STUB1 – STIP1 homology and U-box containing protein 1, Canis lupus

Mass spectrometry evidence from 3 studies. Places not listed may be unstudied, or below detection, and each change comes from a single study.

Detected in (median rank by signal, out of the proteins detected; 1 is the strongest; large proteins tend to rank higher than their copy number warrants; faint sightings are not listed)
• mammary tumor — rank 1200 of 2000 (1 study)
• endothelial colony-forming cells — rank 3400 of 7200 (1 study)

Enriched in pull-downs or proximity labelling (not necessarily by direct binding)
• claudin 1 pull-down vs GFP alone [anti-GFP pull-downs from MDCK-C7 cells expressing tagged human claudins or GFP]: quantified only in Claudin 1 (n=4)